== Protein composition of mouse liver from control and hepatocyte-specific RagA GTP-locked mice, fasted and refed (rows 1–544 of 6539) ==

Livers were collected from adult control mice and from mice in which a GTP-locked RagA was expressed only in hepatocytes, after an overnight fast or after refeeding. RagA signals amino-acid availability to mTORC1, and locking it in the active state prevents mTORC1 from switching off during fasting. All samples are combined here to describe the liver proteome.

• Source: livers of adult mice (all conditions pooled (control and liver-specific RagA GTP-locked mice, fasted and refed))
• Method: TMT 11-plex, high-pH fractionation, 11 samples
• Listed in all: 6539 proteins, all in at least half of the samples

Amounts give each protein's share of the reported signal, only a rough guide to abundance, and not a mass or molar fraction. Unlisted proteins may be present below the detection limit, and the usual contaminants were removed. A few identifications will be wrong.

gene	amount (%)
Cps1	1.1
Fasn	0.39
Aldh1l1	0.39
Myh9	0.33
Atp5f1a	0.33
Atp5f1b	0.29
Gstm1	0.27
Plec	0.24
Glud1	0.23
Hadha	0.23
Akr1c6	0.23
Alb	0.23
Hspd1	0.23
Otc	0.22
P4hb	0.22
Sptan1	0.22
Ass1	0.22
Ces1d	0.22
Arg1	0.21
C3	0.21
Aldh2	0.21
Pygl	0.21
Hsp90ab1	0.21
Gapdh	0.2
Mthfd1	0.2
Hsp90b1	0.2
Eno1	0.2
Sardh	0.2
Pc	0.2
Acaa2	0.2
Adh1	0.2
Eef1a1	0.2
Ehhadh	0.19
Eef2	0.19
Dmgdh	0.19
Gsta3	0.19
Hspa8	0.19
Rgn	0.19
Acadvl	0.19
Hadh	0.18
Asl	0.18
Cltc	0.18
Tkfc	0.18
Idh1	0.18
Hspa5	0.18
Ahcy	0.18
Dync1h1	0.18
Tln1	0.18
Hmgcs2	0.18
Fbp1	0.17
Krt18	0.17
Iqgap2	0.17
Slc25a13	0.17
Ephx2	0.17
Rrbp1	0.17
Aldh4a1	0.16
Aco1	0.16
Hspa9	0.16
Uox	0.16
Gm20425	0.16
Uroc1	0.15
Got2	0.15
Dsp	0.15
Sord	0.15
Acsl1	0.15
Krt8	0.15
Cat	0.15
Apob	0.15
Acly	0.15
Mat1a	0.15
Hacl1	0.14
Pdia4	0.14
Pgm1	0.14
Aass	0.14
Ugt1a1	0.14
Aldob	0.14
Por	0.14
Mttp	0.14
Acox1	0.14
Slc27a2	0.14
Actb	0.14
H4c1	0.14
Agl	0.14
Bhmt	0.14
Ftcd	0.13
Tkt	0.13
Pck1	0.13
Sptbn1	0.13
Slc25a5	0.13
Anxa6	0.13
Cyp2c29	0.13
Hdlbp	0.13
Aldh6a1	0.13
Dpyd	0.13
Pdia3	0.13
Sdha	0.13
Pgk1	0.12
Aldh7a1	0.12
Sult1a1	0.12
Hpd	0.12
Ca3	0.12
Got1	0.12
Aco2	0.12
Acsf2	0.12
Acaca	0.12
Pzp	0.12
Ldha	0.12
Lrpprc	0.12
Flnb	0.12
Mdh1	0.12
Etfa	0.12
Cyp3a41a	0.12
Nnt	0.12
Fah	0.11
Dbt	0.11
Tuba1c	0.11
Vcp	0.11
Hspg2	0.11
Ugp2	0.11
Aldh1a1	0.11
Akr1a1	0.11
Pcca	0.11
Eprs1	0.11
Acat1	0.11
Glul	0.11
Cyb5r3	0.11
Snd1	0.11
Scp2	0.11
Actn4	0.11
Lap3	0.11
Fn1	0.11
Hsd11b1	0.11
Hadhb	0.1
Vcl	0.1
Uba1	0.1
Lrp1	0.1
Pklr	0.1
Calr	0.1
Haao	0.1
Prdx1	0.1
Cfl1	0.1
Hgd	0.1
Flna	0.1
Sec14l2	0.1
Gnmt	0.1
Mtarc2	0.099
Vwa8	0.099
Maob	0.098
Mug1	0.098
Adh5	0.098
Hnrnpu	0.098
Lonp1	0.098
Acsm1	0.097
Atp5pd	0.097
Ephx1	0.097
Kyat3	0.097
Sptbn2	0.097
Hbb-b2	0.096
Aldh8a1	0.096
Ncl	0.096
Stip1	0.095
Shmt1	0.095
Acads	0.093
Rdx	0.093
Fmo5	0.092
Copa	0.092
Suclg2	0.092
Selenbp1	0.092
Gpd1	0.091
Hal	0.091
Ces1f	0.091
H1-4	0.09
Acad10	0.09
Immt	0.09
Rpn1	0.09
Tpi1	0.09
Cct7	0.089
Shmt2	0.089
Abcd3	0.088
Atp1a1	0.088
Hspa4	0.088
Tubb4b/Tubb4a	0.088
Ogdh	0.087
Gulo	0.086
Fabp1	0.086
Etfdh	0.086
Adk	0.086
Mdh2	0.085
Decr1	0.085
Fh	0.084
Cct5	0.084
Alad	0.084
Uggt1	0.084
Canx	0.084
Ywhae	0.083
Acsl5	0.083
Sec31a	0.083
Gstz1	0.083
Aldh3a2	0.082
Lmna	0.082
Aldh1b1	0.082
Gcn1	0.082
Rpl3	0.081
Echs1	0.081
Aars1	0.081
Slc27a5	0.08
Mrc1	0.08
Mia3	0.08
Trap1	0.08
Hyou1	0.08
Ppa1	0.08
Ndufs1	0.079
Hnrnpa2b1	0.079
Me1	0.079
Idh2	0.079
Rps3	0.079
Eif3a	0.078
Dld	0.078
Amdhd1	0.078
Rpl4	0.078
Gc	0.078
Atp2a2	0.077
Hist1h2bp/H2bc7/H2bc12/…	0.077
Aldh9a1	0.077
Gdi2	0.077
Papss2	0.076
Cct2	0.076
Col6a3	0.076
Prodh	0.075
Gldc	0.075
Prdx6	0.074
Psmd1	0.074
Akr1d1	0.074
Rps27a	0.074
Pgam1	0.074
Etfb	0.073
Ndrg2	0.073
Serpina3k	0.073
Cpt2	0.073
Dbi	0.073
Hnrnpm	0.073
Aox3	0.072
Anxa5	0.072
Hnrnpa3	0.072
Myo1b	0.072
Sucla2	0.072
Cyp1a2	0.072
Tars1	0.072
Nme2	0.072
Ces2a	0.071
Apoa1	0.071
Nqo2	0.071
Cct8	0.071
Aifm1	0.071
Dpys	0.071
Gpd2	0.071
Pah	0.071
Ctnna1	0.071
Cth	0.07
Eif4a1	0.07
Eea1	0.07
Glo1	0.07
Hsd17b10	0.07
Esd	0.07
Atp5f1c	0.07
Cct4	0.07
Lcp1	0.069
Ugt2b36	0.069
Bdh1	0.069
Gpt	0.069
Hsp90aa1	0.069
Abat	0.068
Vim	0.068
Rida	0.068
Oplah	0.068
Ubr4	0.067
Slc25a3	0.067
Ap2b1	0.067
Tufm	0.067
Qdpr	0.067
Cbs	0.067
Atp5pb	0.067
Ak2	0.067
Rpn2	0.067
Macf1	0.067
Gcdh	0.066
Cyp2d10	0.066
Tomm70	0.066
Pabpc1	0.066
Rab1	0.066
Sdhb	0.066
Xdh	0.066
Cct3	0.066
Dhtkd1	0.066
Eppk1	0.066
Ugt2a3	0.066
Cyp2e1	0.066
Mmut	0.065
Fkbp4	0.065
Cyp2a5	0.065
Utrn	0.065
Acox2	0.065
Crot	0.065
Vars1	0.065
Uqcrfs1	0.065
Acadm	0.065
Abcb11	0.065
Kif13b	0.065
Eif4g1	0.064
Aldh5a1	0.064
Acad11	0.064
Ranbp2	0.064
Hpx	0.064
Cpt1a	0.064
Fmo3	0.064
Akr7a2	0.063
Eci1	0.063
Stard10	0.063
Iars1	0.063
Suox	0.062
Rps2	0.062
Ddb1	0.062
Glyat	0.062
Arf1/Arf3/Arf2	0.061
Mtco2	0.061
Cluh	0.061
Slc25a15	0.061
Ctsd	0.061
Pdia6	0.061
Tpr	0.061
Rpl5	0.061
Plg	0.061
Mccc1	0.06
Ak3	0.06
Cbr1	0.06
4931406C07Rik	0.06
Dpp4	0.06
Copb1	0.06
Pls3	0.06
Bphl	0.06
Ap2a2	0.059
Gbe1	0.059
Cyp2a12	0.059
Prpf8	0.059
Ganab	0.059
Gm4952	0.058
Ddx3x/D1Pas1	0.058
Nit2	0.058
Man2a1	0.058
Cand1	0.058
Rdh7	0.058
Myo18a	0.058
Bcap31	0.058
Suclg1	0.058
Phb1	0.058
Rps3a	0.058
Sult1d1	0.058
Lima1	0.057
Acadl	0.057
Numa1	0.057
Tpm3	0.057
Ndufv1	0.057
Agxt	0.057
Psmc3	0.057
Pipox	0.057
Hmgcl	0.057
Ivd	0.056
Pebp1	0.056
Pdcd6ip	0.056
C4b	0.056
Acat2	0.056
Ugdh	0.056
Khk	0.055
Cs	0.055
Sod1	0.055
Phb2	0.055
Dlat	0.055
Cndp2	0.055
Hibadh	0.055
Cyp2d26	0.055
Tcp1	0.055
Jup	0.055
Tgm2	0.055
Hsd17b4	0.054
Dhrs1	0.054
Gstm2	0.054
Lars1	0.054
Chdh	0.054
Rpl23	0.054
Txnrd1	0.054
Kars1	0.054
Dhrs4	0.054
Copb2	0.054
Bckdha	0.054
Cald1	0.054
Dhdh	0.054
Cbr4	0.054
Cyp3a11	0.054
Cct6a	0.054
Spta1	0.054
Pdia5	0.054
Sar1b	0.053
Actr3	0.053
Gckr	0.053
Sult2a1	0.053
Pbld1	0.053
Acaa1b	0.053
Comt	0.053
Fgb	0.053
Gys2	0.053
Hnrnpk	0.053
Acacb	0.053
Gstk1	0.053
Gcat	0.052
Ppib	0.052
Uqcrc1	0.052
Qars1	0.052
Ide	0.052
Ddah1	0.052
Ppp2r1a	0.052
Uqcrc2	0.052
Taldo1	0.052
Hoga1	0.052
Yars1	0.052
Cyp4a10	0.052
Prdx5	0.052
Usp9x	0.052
Csad	0.052
Plin2	0.052
Ddx1	0.052
Tln2	0.051
Ddx5	0.051
Sptb	0.051
Cyp2c50	0.051
Psmc2	0.051
Pkm	0.051
Eef1d	0.051
Cryz	0.051
Opa1	0.051
Psmd2	0.051
Rps4x	0.051
Aadac	0.051
Rpl8	0.05
Acsm5	0.05
Park7	0.05
Arpc2	0.05
Npm1	0.05
Erap1	0.05
Mccc2	0.05
Psmc4	0.05
Rps10	0.05
Vdac1	0.05
Acot1	0.05
Myo6	0.05
Oat	0.05
Gpi	0.049
Kmo	0.049
Akr1c13	0.049
Hsdl2	0.049
Pdzk1	0.049
Hbbt1	0.049
Lmnb2	0.049
Cyp3a13	0.049
Thnsl2	0.049
Nampt	0.049
Apoa4	0.049
Copg1	0.049
Vps13c	0.049
Akr1c14	0.049
Pa2g4	0.049
Dhx9	0.049
Lta4h	0.049
Dpp3	0.049
Arcn1	0.049
Gsto1	0.048
Pccb	0.048
Cgn	0.048
Rplp0	0.048
Snrnp200	0.048
Ehd3	0.048
Ech1	0.048
Gls2	0.048
Ndufa10	0.048
Rnf213	0.048
Rack1	0.048
Cyp2c69	0.048
Hspe1	0.048
Cmbl	0.048
Prep	0.048
Mvp	0.048
Cap1	0.048
Msn	0.048
Pfn1	0.047
Psme1	0.047
Afg3l2	0.047
Hnrnpd	0.047
Ppia	0.047
Psmd3	0.047
Inmt	0.047
Ndufs2	0.047
Apeh	0.047
A1cf	0.047
Sec14l4	0.047
Enpep	0.047
Dars1	0.047
Macroh2a1	0.047
Rps19	0.047
Slc25a20	0.046
Tmt1b	0.046
H6pd	0.046
Clpx	0.046
Ywhaz	0.046
Abca6	0.046
H2-K1	0.046
Wdr1	0.046
Hp	0.046
Rpsa	0.046
Ugt2b17	0.046
Mtarc1	0.046
Rps13	0.046
Pfkl	0.046
Cyp27a1	0.045
Ap1b1	0.045
Vdac2	0.045
Fmo1	0.045
Eif3b	0.045
Eif2s1	0.045
Ndufa9	0.045
Nipsnap1	0.045
Lonp2	0.045
Golgb1	0.045
Ces1c	0.045
Faah	0.045
Rpl6	0.044
Syncrip	0.044
Gatd3	0.044
Eif5a	0.044
Map4	0.044
Gstt3	0.044
Tpp2	0.044
Rpl13a	0.044
Rars1	0.044
Agxt2	0.044
Cp	0.044

Urea-cycle enzymes, led by carbamoyl-phosphate synthase 1, and mitochondrial enzymes of fatty acid oxidation dominate, together with albumin and complement C3, which the liver secretes into blood. Very large cytoskeletal proteins such as myosin-9, plectin and spectrin rank unusually high, which may partly reflect their size rather than their molar abundance.